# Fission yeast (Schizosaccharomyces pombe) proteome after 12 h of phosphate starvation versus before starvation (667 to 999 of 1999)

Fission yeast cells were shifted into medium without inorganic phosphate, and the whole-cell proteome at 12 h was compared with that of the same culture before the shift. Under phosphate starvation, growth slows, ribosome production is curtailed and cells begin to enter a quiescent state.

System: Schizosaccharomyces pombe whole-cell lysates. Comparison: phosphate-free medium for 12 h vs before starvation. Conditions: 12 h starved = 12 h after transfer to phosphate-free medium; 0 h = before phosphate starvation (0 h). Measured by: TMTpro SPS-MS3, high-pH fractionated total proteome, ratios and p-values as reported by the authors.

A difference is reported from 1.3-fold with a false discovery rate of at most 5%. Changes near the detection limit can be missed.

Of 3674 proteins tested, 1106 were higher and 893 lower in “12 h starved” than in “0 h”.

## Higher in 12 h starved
- SPBC16H5.13 Uncharacterized WD repeat-containing protein C16H5.13	2.2×
- plr1 Pyridoxal reductase	2.2×
- lap2 Leucine aminopeptidase 2	2.2×
- SPCC663.15c Uncharacterized protein C663.15c	2.2×
- SPAC227.15 Uncharacterized protein C227.15	2.2×
- atp16 ATP synthase subunit delta, mitochondrial	2.2×
- rga6 Probable Rho-GTPase-activating protein 6	2.2×
- mae2 NAD-dependent malic enzyme	2.2×
- SPCC24B10.02c Uncharacterized kinase C24B10.02c	2.2×
- sdh4 Succinate dehydrogenase [ubiquinone] cytochrome b small subunit, mitochondrial	2.2×
- SPBC609.01 Uncharacterized ribonuclease C609.01	2.2×
- SPBC21C3.03 ABC1 family protein C21C3.03, mitochondrial	2.2×
- mug61 Meiotically up-regulated gene 61 protein	2.2×
- SPAC12G12.11c Uncharacterized protein C12G12.11c	2.2×
- qcr2 Cytochrome b-c1 complex subunit 2, mitochondrial	2.2×
- dpp1 Probable diacylglycerol pyrophosphate phosphatase 1	2.2×
- trf1 Telomeric DNA-binding factor trf1	2.2×
- arc3 Actin-related protein 2/3 complex subunit 3	2.2×
- gdi1 Probable secretory pathway GDP dissociation inhibitor 1	2.2×
- rbk1 Ribokinase	2.2×
- SPBC23G7.14 Uncharacterized protein C23G7.14	2.2×
- SPCC550.07 Putative amidase C550.07	2.2×
- rhp16 ATP-dependent helicase rhp16	2.2×
- gcv3 Putative glycine cleavage system H protein, mitochondrial	2.2×
- cut9 Anaphase-promoting complex subunit cut9	2.2×
- SPAC4G8.03c Pumilio domain-containing protein C4G8.03c	2.1×
- SPBC17D11.08 Uncharacterized WD repeat-containing protein C17D11.08	2.1×
- ste4 Sexual differentiation protein ste4	2.1×
- SPAC806.06c Nicotinamide/nicotinic acid mononucleotide adenylyltransferase	2.1×
- SPCC1620.08 Succinate--CoA ligase [ADP-forming] subunit beta, mitochondrial	2.1×
- grx1 Glutaredoxin-1	2.1×
- mog1 Nuclear import protein mog1	2.1×
- SPAC222.17 Uncharacterized protein C222.17	2.1×
- mtq2 eRF1 methyltransferase catalytic subunit mtq2	2.1×
- klp8 Kinesin-like protein 8	2.1×
- ubp9 Probable ubiquitin carboxyl-terminal hydrolase 9	2.1×
- SPCC61.05 Uncharacterized membrane protein C61.05	2.1×
- atp5 ATP synthase subunit 5, mitochondrial	2.1×
- ach1 Acetyl-CoA hydrolase	2.1×
- syj2 Inositol-1,4,5-trisphosphate 5-phosphatase 2	2.1×
- gid2 E3 ubiquitin-protein ligase gid2	2.1×
- SPBC1346.03 Hid-1 family protein P19A11.07c	2.1×
- SPAC22H10.04 Putative serine/threonine-protein phosphatase C22H10.04	2.1×
- gcv2 Putative glycine dehydrogenase (decarboxylating), mitochondrial	2.1×
- SPAC24C9.06c Aconitate hydratase, mitochondrial	2.1×
- gyp1 GTPase-activating protein gyp1	2.1×
- yip5 Protein YIP5	2.1×
- SPAC750.08c NAD-dependent malic enzyme (Predicted), partial	2.1×
- SPBP4H10.12 UPF0303 protein P4H10.12	2.1×
- rtc5 Restriction of telomere capping protein 5	2.1×
- nit2 Probable hydrolase nit2	2.1×
- atp8 ATP synthase protein 8	2.1×
- SPBC17D11.03c Peroxisomal protein 2	2.1×
- SPAC1B3.06c Uncharacterized methyltransferase C1B3.06c	2.1×
- SPCC1450.12 PX domain-containing protein C1450.12	2.1×
- mic60 MICOS complex subunit mic60	2.1×
- sdh1 Probable succinate dehydrogenase [ubiquinone] flavoprotein subunit, mitochondrial	2.1×
- pin1 Peptidyl-prolyl cis-trans isomerase pin1	2.1×
- cyt1 Cytochrome c1, heme protein, mitochondrial	2.1×
- SPBC3H7.05c Uncharacterized membrane protein C3H7.05c	2.1×
- taf1 Taz1-interacting factor 1	2.1×
- SPAC29B12.11c UPF0664 stress-induced protein C29B12.11c	2.1×
- SPBC25H2.03 Protein VAC14 homolog	2.1×
- vac8 Vacuolar protein 8	2.1×
- SPAC26F1.07 Uncharacterized oxidoreductase C26F1.07	2×
- cit1 Probable citrate synthase, mitochondrial	2×
- SPBC21C3.19 SDO1-like protein C21C3.19	2×
- smn1 SMN complex subunit smn1	2×
- SPAC18G6.12c Uncharacterized protein C18G6.12c	2×
- hem15 Ferrochelatase, mitochondrial	2×
- SPCC965.09 Probable nitrilase C965.09	2×
- cob Cytochrome b	2×
- fyu1 Probable UTP--glucose-1-phosphate uridylyltransferase	2×
- SPCC1442.04c Reduced meiotic recombination protein C1442.04c	2×
- toc1 Target of rapamycin complex 1 subunit toc1	2×
- SPBC18E5.10 NADH-ubiquinone oxidoreductase 51 kDa subunit homolog SPBC18E5.10, mitochondrial	2×
- cds1 Serine/threonine-protein kinase cds1	2×
- ppn1 Endopolyphosphatase	2×
- ubp15 Ubiquitin carboxyl-terminal hydrolase 15	2×
- SPBC31F10.02 Putative esterase C31F10.02	2×
- dsc4 DSC E3 ubiquitin ligase complex subunit 4	2×
- SPBC2F12.05c Oxysterol-binding protein homolog C2F12.05c	2×
- pi003 WW domain-containing protein C11B10.08	2×
- SPAPB1A10.16 Uncharacterized protein PB1A10.16, mitochondrial	2×
- cox5 Cytochrome c oxidase polypeptide 5, mitochondrial	2×
- isn1 IMP-specific 5'-nucleotidase 1	2×
- pmc1 Calcium-transporting ATPase 2	2×
- ubc8 Ubiquitin-conjugating enzyme E2 8	2×
- tpp2 Tripeptidyl-peptidase 2 homolog	2×
- azr1 5-azacytidine resistance protein azr1	2×
- SPCC569.05c Uncharacterized transporter C569.05c	2×
- arg7 Argininosuccinate lyase	2×
- apc10 Anaphase-promoting complex subunit 10	2×
- atp1 ATP synthase subunit alpha, mitochondrial	2×
- mvp1 Sorting nexin mvp1	2×
- SPCC70.05c Probable serine/threonine-protein kinase C70.05c	2×
- atg2 Autophagy-related protein 2	2×
- vps55 Vacuolar protein sorting-associated protein 55	2×
- arc5 Actin-related protein 2/3 complex subunit 5	2×
- ned1 Nuclear elongation and deformation protein 1	2×
- SPBC115.02c Uncharacterized protein C115.02c	2×
- hse1 Class E vacuolar protein-sorting machinery protein hse1	2×
- SPAC922.07c Putative aldehyde dehydrogenase-like protein C922.07c	2×
- cnp3 Inner kinetochore subunit cnp3	2×
- map1 Pheromone receptor transcription activator	1.9×
- las21 GPI ethanolamine phosphate transferase 2	1.9×
- atp7 ATP synthase subunit d, mitochondrial	1.9×
- npc2 Phosphatidylglycerol/phosphatidylinositol transfer protein	1.9×
- SPAC6B12.04c Uncharacterized aminotransferase C6B12.04c	1.9×
- fab1 1-phosphatidylinositol 3-phosphate 5-kinase fab1	1.9×
- SPBC15D4.11c Uncharacterized protein C15D4.11c	1.9×
- SPCC622.01c Uncharacterized membrane protein C622.01c	1.9×
- SPAC31A2.04c Probable proteasome subunit beta type-4	1.9×
- str3 Cystathionine beta-lyase	1.9×
- qcr1 Probable mitochondrial-processing peptidase subunit beta	1.9×
- SPBC32F12.10 Phosphoglucomutase	1.9×
- atp19 ATP synthase subunit K, mitochondrial	1.9×
- atp15 Putative ATP synthase subunit epsilon, mitochondrial	1.9×
- fum1 Fumarate hydratase, mitochondrial	1.9×
- sld5 DNA replication complex GINS protein sld5	1.9×
- SPAC16E8.17c Succinate--CoA ligase [ADP-forming] subunit alpha, mitochondrial	1.9×
- SPCC162.06c Uncharacterized protein C162.06c	1.9×
- cut15 Importin subunit alpha-1	1.9×
- SPCC1442.05c Uncharacterized protein C1442.05c	1.9×
- SPAC5D6.04 Uncharacterized transporter C5D6.04	1.9×
- SPAC4A8.02c UPF0047 protein C4A8.02c	1.9×
- vma13 V-type proton ATPase subunit H	1.9×
- ecm14 Inactive metallocarboxypeptidase ecm14	1.9×
- spk1 Mitogen-activated protein kinase spk1	1.9×
- atg7 Ubiquitin-like modifier-activating enzyme atg7	1.9×
- pep12 Syntaxin pep12	1.9×
- SPAC11D3.15 Uncharacterized protein C11D3.15	1.9×
- bun62 UBP9-binding protein bun62	1.9×
- SPBC1703.13c Probable mitochondrial phosphate carrier protein	1.9×
- rav1 Regulator of V-ATPase in vacuolar membrane protein 1	1.9×
- rhp7 DNA repair protein rhp7	1.9×
- tip41 Type 2A phosphatase activator tip41	1.9×
- gpc1 Glycerophosphocholine acyltransferase 1	1.9×
- SPCC1494.01 UPF0676 protein C1494.01	1.9×
- SPBC83.09c LIN1-like protein	1.9×
- atp4 ATP synthase subunit 4, mitochondrial	1.9×
- pi030 Uncharacterized protein C691.05c	1.9×
- sec18 Vesicular-fusion protein sec18	1.9×
- cox6 Cytochrome c oxidase subunit 6, mitochondrial	1.9×
- SPAPYUK71.03c Uncharacterized protein PYUK71.03c	1.9×
- SPBC409.19c Metaxin-like protein C409.19c	1.9×
- SPBP35G2.02 PITH domain-containing protein P35G2.02	1.9×
- fis1 Mitochondrial fission 1 protein	1.9×
- SPCC1020.07 Putative uncharacterized hydrolase C1020.07	1.9×
- SPCC757.04 Uncharacterized transcriptional regulatory protein C757.04	1.9×
- gsk31 Protein kinase gsk31	1.9×
- SPCC417.16 NADH dehydrogenase [ubiquinone] 1 alpha subcomplex subunit 4 homolog	1.9×
- rad25 Checkpoint signal transducer rad25	1.9×
- nbs1 DNA repair and telomere maintenance protein nbs1	1.9×
- cho1 Phosphatidyl-N-methylethanolamine N-methyltransferase	1.9×
- SPAC17C9.11c Uncharacterized protein C17C9.11c	1.9×
- tpx1 Peroxiredoxin tpx1	1.9×
- SPBC428.12c Uncharacterized RNA-binding protein C428.12c	1.9×
- SPBC1604.03c Uncharacterized protein C1604.03c	1.9×
- SPAC167.07c Probable E3 ubiquitin protein ligase C167.07c	1.9×
- mod5 Cell polarity protein mod5	1.9×
- SPBC21C3.10c 2,5-diamino-6-ribosylamino-4(3H)-pyrimidinone 5'-phosphate reductase	1.9×
- SPAC1F12.04c Uncharacterized protein C1F12.04c	1.9×
- twf1 Twinfilin	1.9×
- SPBC20F10.07 Uncharacterized membrane protein C20F10.07	1.9×
- SPAC2E11.16c Putative alpha,alpha-trehalose-phosphate synthase [UDP-forming] 106 kDa subunit	1.9×
- ist1 Vacuolar protein sorting-associated protein ist1	1.9×

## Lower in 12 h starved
- utp20 U3 small nucleolar RNA-associated protein 20	2×
- SPAC22E12.02 Uncharacterized RNA-binding protein C22E12.02	2×
- rad8 DNA repair protein rad8	2×
- eif3m Eukaryotic translation initiation factor 3 subunit M	2×
- mpc2 Probable mitochondrial pyruvate carrier 2	2×
- dbp10 ATP-dependent RNA helicase dbp10	2×
- gar1 H/ACA ribonucleoprotein complex subunit gar1	2×
- utp7 Probable U3 small nucleolar RNA-associated protein 7	1.9×
- sum1 Eukaryotic translation initiation factor 3 subunit I	1.9×
- grx4 Monothiol glutaredoxin-4	1.9×
- cpc2 Small ribosomal subunit protein RACK1	1.9×
- SPBC1271.07c Uncharacterized N-acetyltransferase C1271.07c	1.9×
- SPAC17G8.11c Inositol phosphoceramide mannosyltransferase 3	1.9×
- SPBC3B8.09 Uncharacterized protein C3B8.09	1.9×
- sid4 Septation initiation protein sid4	1.9×
- ard1 N-terminal acetyltransferase A complex catalytic subunit ard1	1.9×
- sup35 Eukaryotic peptide chain release factor GTP-binding subunit	1.9×
- pac1 Double-strand-specific pac1 ribonuclease	1.9×
- sre1 Sterol regulatory element-binding protein 1	1.9×
- tif211 Eukaryotic translation initiation factor 2 subunit alpha	1.9×
- tif451 Eukaryotic translation initiation factor 4E-1	1.9×
- tif213 Eukaryotic translation initiation factor 2 subunit gamma	1.9×
- set9 Histone-lysine N-methyltransferase set9	1.9×
- rex2 Probable oligoribonuclease	1.9×
- eft201 Elongation factor 2	1.9×
- eif3f Eukaryotic translation initiation factor 3 subunit F	1.9×
- SPBC1711.16 Uncharacterized WD repeat-containing protein C17D11.16	1.9×
- ark1 Aurora kinase	1.9×
- SPAC607.02c UPF0653 protein C607.02c	1.9×
- dim1 Dimethyladenosine transferase	1.9×
- rpc37 DNA-directed RNA polymerase III subunit rpc5	1.9×
- zip1 Transcription factor zip1	1.9×
- SPAC3F10.06c Uncharacterized protein C3F10.06c	1.9×
- utp17 U3 small nucleolar RNA-associated protein 17	1.9×
- mrs1 Probable arginine--tRNA ligase, cytoplasmic	1.9×
- tif471 Eukaryotic translation initiation factor 4 gamma	1.9×
- liz1 Pantothenate transporter liz1	1.9×
- hom3 Aspartokinase	1.9×
- mac1 Membrane-anchored protein 1	1.9×
- pus2 tRNA pseudouridine synthase 2	1.9×
- SPAC1565.05 Uncharacterized protein C1565.05	1.9×
- SPCC965.13 Uncharacterized transporter C965.13	1.9×
- SPAC23C4.06c UPF0665 family protein C23C4.06c	1.9×
- SPBC2F12.03c Uncharacterized serine-rich protein C2F12.03c	1.9×
- SPBC18H10.16 Uncharacterized transporter C18H10.16	1.9×
- nmd3 60S ribosomal export protein nmd3	1.9×
- dpb3 DNA polymerase epsilon subunit C	1.9×
- zuo1 Zuotin	1.9×
- utp25 U3 small nucleolar RNA-associated protein 25	1.9×
- dbp4 ATP-dependent RNA helicase dbp4	1.9×
- nop58 Nucleolar protein 58	1.8×
- pvg1 Pyruvyl transferase 1	1.8×
- rex4 RNA exonuclease 4	1.8×
- cca2 tRNA nucleotidyltransferase cca2	1.8×
- tea3 Tip elongation aberrant protein 3	1.8×
- nip7 60S ribosome subunit biogenesis protein nip7	1.8×
- mpp10 U3 small nucleolar ribonucleoprotein protein mpp10	1.8×
- SPAC144.01 Uncharacterized protein C144.01	1.8×
- nat10 RNA cytidine acetyltransferase	1.8×
- vas2 Valine--tRNA ligase	1.8×
- tif6 Eukaryotic translation initiation factor 6	1.8×
- sir1 Sulfite reductase [NADPH] subunit beta	1.8×
- rrg1 Protein-lysine N-methyltransferase rrg1	1.8×
- itr2 Myo-inositol transporter 2	1.8×
- SPAP32A8.03c Uncharacterized RING finger protein P32A8.03c	1.8×
- cid14 Poly(A) RNA polymerase cid14	1.8×
- cut1 Separin	1.8×
- SPAC4A8.06c AB hydrolase superfamily protein C4A8.06c	1.8×
- ptc2 Protein phosphatase 2C homolog 2	1.8×
- tif1 ATP-dependent RNA helicase eIF4A	1.8×
- lrs1 Putative leucine--tRNA ligase, cytoplasmic	1.8×
- SPAC16C9.02c S-methyl-5'-thioadenosine phosphorylase	1.8×
- SPAC458.02c Uncharacterized protein C458.02c	1.8×
- SPAP8A3.10 Protein ups1 homolog	1.8×
- tys1 Tyrosine--tRNA ligase, cytoplasmic	1.8×
- SPAC56F8.03 Eukaryotic translation initiation factor 5B	1.8×
- utp4 U3 small nucleolar RNA-associated protein 4	1.8×
- cwf21 Pre-mRNA-splicing factor cwf21	1.8×
- SPAC1142.04 Uncharacterized NOC2 family protein C1142.04	1.8×
- pab1 Polyadenylate-binding protein, cytoplasmic and nuclear	1.8×
- prp18 Pre-mRNA-splicing factor 18	1.8×
- utp10 U3 small nucleolar RNA-associated protein 10	1.8×
- imp4 U3 small nucleolar ribonucleoprotein protein imp4	1.8×
- yih1 Protein IMPACT homolog	1.8×
- ubc7 Ubiquitin-conjugating enzyme E2-18 kDa	1.8×
- fcf1 rRNA-processing protein fcf1	1.8×
- nbp35 Cytosolic Fe-S cluster assembly factor nbp35	1.8×
- SPBC405.02c Uncharacterized protein C405.02c	1.8×
- esf1 Pre-rRNA-processing protein esf1	1.8×
- rpa34 DNA-directed RNA polymerase I subunit rpa34	1.8×
- SPAC926.02 UPF0656 protein C926.02	1.8×
- asn1 Probable asparagine synthetase [glutamine-hydrolyzing]	1.8×
- cwf18 Pre-mRNA-splicing factor cwf18	1.8×
- sof1 Protein sof1	1.8×
- moe1 Eukaryotic translation initiation factor 3 subunit D	1.8×
- plb3 Probable lysophospholipase 3	1.8×
- nop9 Nucleolar protein 9	1.8×
- SPBC365.11 GRIP and coiled-coil domain-containing protein C365.11	1.8×
- rpb6 DNA-directed RNA polymerases I, II, and III subunit RPABC2	1.8×
- SPCC306.07c Putative ribosome biogenesis protein C306.07c	1.8×
- eca39 Branched-chain-amino-acid aminotransferase, mitochondrial	1.8×
- hsk1 Cell cycle serine/threonine-protein kinase hsk1	1.8×
- SPAC12B10.04 Probable tubulin--tyrosine ligase C12B10.04	1.8×
- SPBC9B6.07 Ribosomal RNA-processing protein 1 homolog	1.8×
- ltv1 Protein LTV1	1.8×
- adh4 Alcohol dehydrogenase 4	1.8×
- SPAC11G7.01 Uncharacterized serine-rich protein C11G7.01	1.8×
- tif32 Eukaryotic translation initiation factor 3 subunit A	1.8×
- cdc22 Ribonucleoside-diphosphate reductase large chain	1.8×
- urb2 Probable nucleolar pre-ribosomal-associated protein 2	1.8×
- upf3 Nonsense-mediated mRNA decay protein 3	1.8×
- rsd1 RNA-binding protein rsd1	1.8×
- ubx3 UBX domain-containing protein 3	1.8×
- tom5 Mitochondrial import receptor subunit tom5	1.7×
- pib2 Glutamine sensor pib2	1.7×
- nrd1 Negative regulator of differentiation 1	1.7×
- nrs1 Probable asparagine--tRNA ligase, cytoplasmic	1.7×
- trm112 Multifunctional methyltransferase subunit trm112	1.7×
- leu2 3-isopropylmalate dehydratase	1.7×
- cdb4 Curved DNA-binding protein	1.7×
- SPAC4F10.09c Uncharacterized protein C4F10.09c	1.7×
- SPAC30D11.11 Uncharacterized protein C30D11.11	1.7×
- SPCC191.08 LTO1 family protein C191.08	1.7×
- rar1 Probable methionine--tRNA ligase, cytoplasmic	1.7×
- aah3 Alpha-amylase 3	1.7×
- SPCC965.10 Uncharacterized transcriptional regulatory protein C965.10	1.7×
- SPAC25G10.08 Eukaryotic translation initiation factor 3 subunit B	1.7×
- ubp16 Probable ubiquitin carboxyl-terminal hydrolase 16	1.7×
- ade1 Bifunctional purine biosynthetic protein ADE1	1.7×
- utp16 U3 small nucleolar RNA-associated protein 16	1.7×
- naf1 H/ACA ribonucleoprotein complex non-core subunit NAF1	1.7×
- tyw1 S-adenosyl-L-methionine-dependent tRNA 4-demethylwyosine synthase	1.7×
- SPAC17G6.11c Uncharacterized beta-glucan synthesis-associated protein C17G6.11c	1.7×
- irs1 Isoleucine--tRNA ligase, cytoplasmic	1.7×
- puf6 Pumilio homology domain family member 6	1.7×
- utp11 Probable U3 small nucleolar RNA-associated protein 11	1.7×
- rli1 Translation initiation factor rli1	1.7×
- tim23 Mitochondrial import inner membrane translocase subunit tim23	1.7×
- tim17 Mitochondrial import inner membrane translocase subunit tim17	1.7×
- gua2 GMP synthase [glutamine-hydrolyzing]	1.7×
- rrp7 Ribosomal RNA-processing protein 7	1.7×
- tif35 Eukaryotic translation initiation factor 3 subunit G	1.7×
- snz1 Probable pyridoxal 5'-phosphate synthase subunit PDX1	1.7×
- fib1 rRNA 2'-O-methyltransferase fibrillarin	1.7×
- SPBC1105.01 Uncharacterized protein C1105.01	1.7×
- SPBC1604.06c Uncharacterized protein C1604.06c	1.7×
- ura5 Orotate phosphoribosyltransferase	1.7×
- pus1 tRNA pseudouridine synthase 1	1.7×
- pol3 DNA polymerase delta catalytic subunit	1.7×
- zhf1 Zinc homeostasis factor 1	1.7×
- eif3h Eukaryotic translation initiation factor 3 subunit H	1.7×
- nse1 Non-structural maintenance of chromosomes element 1	1.7×
- lys4 Homocitrate synthase, mitochondrial	1.7×
- SPAC23G3.12c PDZ domain-containing protein C23G3.12c	1.7×
- ade9 C-1-tetrahydrofolate synthase, mitochondrial	1.7×
- klp5 Kinesin-like protein 5	1.7×
- cpd1 tRNA (adenine(58)-N(1))-methyltransferase catalytic subunit trm61	1.7×
- spf31 J domain-containing protein spf31	1.7×
- SPAC57A7.06 Uncharacterized protein C57A7.06	1.7×
- mas5 Mitochondrial protein import protein mas5	1.7×
- gcd10 tRNA (adenine(58)-N(1))-methyltransferase non-catalytic subunit trm6	1.7×
- SPAC1A6.02 Uncharacterized WD repeat-containing protein C1A6.02	1.7×
- SPAC11H11.03c Smr domain-containing protein C11H11.03c	1.7×
- rpc19 DNA-directed RNA polymerases I and III subunit RPAC2	1.7×
- set2 Histone-lysine N-methyltransferase, H3 lysine-36 specific	1.7×
- tif223 Translation initiation factor eIF2B subunit gamma	1.7×